Title: RPLP0P6 – Putative ribosomal protein uL10-like in Homo sapiens

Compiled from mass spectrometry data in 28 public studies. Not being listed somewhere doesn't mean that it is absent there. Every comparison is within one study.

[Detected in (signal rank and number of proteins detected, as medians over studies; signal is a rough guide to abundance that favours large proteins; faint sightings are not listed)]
* B-ALL cells; rank 81 of 1800 (1 study)
* Caki-1 cells; rank 130 of 2200 (1 study)
* 786-O cells; rank 130 of 1600 (1 study)
* C-33 A cells; rank 170 of 1400 (1 study)
* OCI cells; rank 260 of 2900 (1 study)
* aortic smooth muscle cells; rank 360 of 5300 (1 study)
* SiHa cells; rank 220 of 1400 (1 study)
* urinary bladder; rank 440 of 4600 (1 study)
* HCC827 cells; rank 260 of 960 (1 study)
* fibroblasts (Homo sapiens with Murine respirovirus); rank 750 of 7300 (1 study)
* MO3.13 cells; rank 410 of 1700 (3 studies, 200 to 710)
* spleen; rank 970 of 3200 (1 study)
* dermis; rank 500 of 810 (1 study)
* sural nerve; rank 610 of 920 (1 study)
* Huh1 cells; rank 1600 of 5900 (2 studies, 860 to 2300)
* A2780 cells; rank 2300 of 7300 (1 study)
* SW1463 cells; rank 3100 of 8600 (1 study)
* K562 cells; rank 4000 of 8100 (2 studies, 2700 to 5300)
* Huh7 cells; rank 4500 of 9000 (2 studies, 2500 to 6500)
* lymphoma cell lines; rank 5300 of 9100 (1 study)

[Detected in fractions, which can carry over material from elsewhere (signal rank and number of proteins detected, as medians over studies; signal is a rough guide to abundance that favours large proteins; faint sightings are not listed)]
* K562 cells, lysosomal insoluble fraction; rank 83 of 3600 (1 study)
* K562 cells, lysosomes; rank 110 of 3700 (1 study)
* fibroblasts, organelles (Homo sapiens with Murine respirovirus); rank 220 of 6700 (1 study)
* fibroblasts, organelles; rank 240 of 6700 (1 study)
* MCF-12F cells, mitochondria; rank 150 of 2100 (1 study)
* MDA-MB-231 cells, mitochondria; rank 160 of 2100 (1 study)
* T47D cells, mitochondria; rank 210 of 2100 (1 study)
* HEK293 cells, soluble fraction; rank 610 of 4300 (1 study)
* Man-13 embryonic stem cells, culture medium; rank 510 of 2300 (1 study)
* fibroblasts, nucleus (Homo sapiens with Murine respirovirus); rank 900 of 6600 (1 study)
* myotubes, culture medium; rank 560 of 2500 (1 study)
* fibroblasts, nucleus; rank 930 of 6600 (1 study)
* Jurkat cells, extracellular vesicles; rank 460 of 1600 (1 study)
* fibroblasts, cytosol; rank 1400 of 6100 (1 study)
* fibroblasts, cytosol (Homo sapiens with Murine respirovirus); rank 1500 of 5900 (1 study)

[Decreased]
* human Huh7 hepatoma cells | 10 mM FAC with copper vs untreated | 1.7-fold (n=4)
* human Huh7 hepatoma cells | 10 mM FAC with copper vs 10 mM FAC alone | 1.5-fold (n=4)